Title: Rnf149 E3 ubiquitin-protein ligase RNF149, Mus musculus

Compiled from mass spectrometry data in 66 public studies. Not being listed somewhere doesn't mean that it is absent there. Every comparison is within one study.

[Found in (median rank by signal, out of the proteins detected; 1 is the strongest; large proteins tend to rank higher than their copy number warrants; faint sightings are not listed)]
pulmonary artery smooth muscle cells | rank 640 of 2200 (1 study)
intestinal epithelial cells | rank 2200 of 7300 (1 study)
liver-recruited macrophages | rank 2200 of 4600 (1 study)
hepatocytes | rank 2800 of 6600 (3 studies, 2300 to 4300)
mast cells | rank 2900 of 6600 (1 study)
lung neutrophils | rank 2400 of 4200 (1 study)
IMG microglial cells | rank 3600 of 7700 (2 studies, 3200 to 4000)
sperm | rank 2800 of 4200 (1 study)
J774A.1 cells | rank 3400 of 5900 (1 study)
cultured microglia | rank 3900 of 7000 (1 study)
E0771 cells | rank 3700 of 6000 (1 study)
hematopoietic progenitor cells | rank 4200 of 6600 (1 study)
embryonic fibroblasts | rank 5000 of 8900 (2 studies, 4000 to 5900)
bone marrow-derived macrophages | rank 4200 of 6400 (4 studies, 4100 to 4600)
ML-1 cells | rank 4600 of 7000 (1 study)
spinal cord macrophages | rank 5000 of 8400 (1 study)
Hepa 1-6 cells | rank 4900 of 7800 (1 study)
colon epithelial cells | rank 4900 of 7700 (1 study)
liver | rank 4800 of 7300 (12 studies, middle half 4300 to 5300)
stomach | rank 5300 of 7700 (1 study)
BV-2 cells | rank 5600 of 8100 (1 study)
hepatoma cells | rank 5800 of 8600 (1 study)
kidney | rank 7200 of 11000 (1 study)

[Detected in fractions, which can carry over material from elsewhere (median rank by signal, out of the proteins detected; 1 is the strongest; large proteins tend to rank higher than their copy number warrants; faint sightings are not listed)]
B16-F1R2 cells, extracellular vesicles | rank 140 of 1500 (1 study)
B16-F10 cells, extracellular vesicles | rank 180 of 1400 (2 studies, 150 to 220)
B16-F1 cells, extracellular vesicles | rank 200 of 1500 (1 study)
M1 myeloid leukemia cells, cell surface | rank 200 of 800 (1 study)

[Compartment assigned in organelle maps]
plasma membrane | E14TG2a cells

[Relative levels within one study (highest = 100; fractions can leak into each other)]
cultured microglia 100, BV-2 cells 28
fractions of 4T1 cells: small extracellular vesicles 100, motile vesicles 67, blebbisomes 27, 2800 g pellet 12, down to large extracellular vesicles 11

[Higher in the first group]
membrane fraction of bone marrow cells from INR leukemic mice cultured ex vivo | methyl beta-cyclodextrin (24 h) vs vehicle | 2× (n=3)
cytoplasmic fraction of bone marrow cells from INR leukemic mice co-cultured with bone marrow endothelial cells | Compound 27 Elovl1 inhibitor (5 days) vs vehicle | 2.4× (n=3)
membrane fraction of bone marrow cells from INR leukemic mice co-cultured with bone marrow endothelial cells | Compound 27 Elovl1 inhibitor (7 days) vs vehicle | 2.2× (n=3)
bone marrow-derived macrophages differentiated in vitro with M-CSF from C57BL/6J mice | LPS (10 ng/ml, 24 h) vs untreated | 3.5× (n=4)
EpCAM+ colonic epithelial cells sorted from distal colon of C57BL/6 mice | wild-type C. rodentium-attached cells (6 dpi) vs uninfected | 1.5× (n=3)
EpCAM+ colonic epithelial cells sorted from distal colon of C57BL/6 mice | CRM12 C. rodentium-attached cells (6 dpi) vs uninfected | 1.7× (n=3)
mouse embryonic fibroblasts and early iPSC colonies during reprogramming with Yamanaka factors | CYLD-deficient vs wild-type, day 4 of reprogramming | 1.6× (n=3)
mouse Hepa1-6 hepatoma cells | 6-AN/Cys@ZIF-8 (24 h) vs untreated | 1.8× (n=4)
immortalized adult-derived mouse microglial (IMG) cells | LPS (24 h) vs untreated, in wild type cells | 1.9× (n=3)
immortalized adult-derived mouse microglial (IMG) cells | LPS (24 h) vs untreated, in Kdm5b knockout cells | 2× (n=3)
immortalised bone marrow-derived macrophages (iBMDM) from mice, control sgRNA | LPS (12 h) vs untreated | 1.7× (n=4)
J774.2 mouse macrophage cells | Mycobacterium tuberculosis infection (MOI 5, 24 h) vs uninfected | 2.2× (n=3)
extracellular vesicles from J774 mouse macrophage cultures | Coxiella burnetii infection vs uninfected | 2×
cultured mouse keratinocytes co-cultured with dermal fibroblasts | Foxn1 overexpression vs GFP control, both in normoxia | 2.7×
cultured mouse keratinocytes co-cultured with dermal fibroblasts | Foxn1 overexpression vs GFP control, both in hypoxia | 3.6×
mouse macrophages in culture | Neisseria OMVs (50 µg/mL, 24 h) vs PBS | 2.9× (n=3)
MutuDC dendritic cell line from mouse | CpG vs mock | quantified only in CpG (n=3)
MutuDC dendritic cell line from mouse | bafilomycin A1 vs mock | quantified only in BafA1 (n=3)
preosteoclasts derived from mouse bone marrow cells cultured with M-CSF | RANKL vs no RANKL, both with M-CSF and arginine | 2.7× (n=4)
mouse RAW264.7 macrophage cell line | IFN-γ and LPS (24 h) vs untreated | 6.2× (n=3, technical repeats)
phagosomes isolated from RAW264.7 mouse macrophages | IFN-γ activation vs resting | 6.7× (n=3)
RAW264.7-Dox-Cas9 mouse macrophage cells with Cas9 induced by doxycycline | LPS vs untreated, in ROSA control knockout cells | 1.7× (n=3)
in vitro polarised CD4+ T cells from spleen and lymph nodes of mice | pathogenic Th2 (TSLP + anti-GITR) vs classical Th2 polarisation, in HDAC1 knockout cells | 1.4× (n=4)

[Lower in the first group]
in vitro activated cytotoxic T lymphocytes from mouse, maintained in IL-2 | Usp30 knockout vs wild type, IL-2 maintained | 2.5× (n=4)
in vitro activated cytotoxic T lymphocytes from mouse, maintained in IL-2 | cycloheximide vs none, during 4.5 h anti-CD3 restimulation, Usp30 knockout | 13× (n=4)
cultured dorsal root ganglion explants of adult wild-type mice | oxaliplatin (25 uM, 48 h) vs vehicle | 1.9× (n=4)
mouse embryonic fibroblasts with wild-type eIF2α (S/S) | 200 nM halofuginone (5 h) vs untreated, in eIF2α S/S cells | 1.6× (n=2)
kidney of 21-month-old male C57BL/6J mice | young plasma sEV injection vs PBS injection | 1.4× (n=4)
allograft tumors of mouse melanoma cells grown in C57BL/6 mice | Ndufs4 knockout vs non-targeting control | 1.4× (n=4)

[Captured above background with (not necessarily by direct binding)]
anti-HA pull-downs from immortalized mouse embryonic fibroblasts | LysoTag lysosome IP vs mock IP, wild-type VPS35 | 8.3× (n=6)
anti-HA pull-downs from immortalized mouse embryonic fibroblasts | LysoTag lysosome IP vs mock IP, VPS35 D620N | 9× (n=6)
anti-HA pull-downs from homozygous VPS35 D620N knock-in mouse embryonic fibroblasts | LysoTag lysosome IP vs mock IP | 7.7× (n=6)
anti-HA lysosome immunoprecipitates from mouse Neuro-2a neuroblastoma cells | TMEM192-3xHA anti-HA LysoIP vs untagged background, cells without human APOE | 7.9× (n=3)
anti-HA lysosome immunoprecipitates from mouse Neuro-2a neuroblastoma cells | TMEM192-3xHA anti-HA LysoIP vs untagged background, cells expressing human APOE3 | 15× (n=3)
anti-HA lysosome immunoprecipitates from mouse Neuro-2a neuroblastoma cells | TMEM192-3xHA anti-HA LysoIP vs untagged background, cells expressing human APOE4 | 7× (n=3)

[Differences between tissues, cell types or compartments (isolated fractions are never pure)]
extracellular vesicles from mouse 4T1 breast cancer cells | MoVes vs large EVs | 4.9× higher (n=3)
Mus musculus nuclear extract | kidney vs liver, ZT7 | 1.9× lower (n=3)
Mus musculus nuclear extract | kidney vs liver, ZT10 | 3.3× lower (n=3)
Mus musculus T-cell blasts | TIS vs parental cell lysate | 37× higher (n=3)
Mus musculus T-cell blasts | exosomes vs parental cell lysate | 9.6× higher (n=3)

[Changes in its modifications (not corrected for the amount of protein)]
S341 phosphorylation (Q3U2C5): mouse Ba/F3 pro-B cells expressing JAK2 | JAK2 V617F vs wild-type JAK2, both untreated | 1.8× higher (n=4)
S344 phosphorylation (Q3U2C5): mouse Ba/F3 pro-B cells expressing JAK2 | JAK2 V617F vs wild-type JAK2, both untreated | 1.8× higher (n=4)
S350 phosphorylation (Q3U2C5): mouse Ba/F3 pro-B cells expressing JAK2 | JAK2 V617F vs wild-type JAK2, both untreated | 2.1× higher (n=4)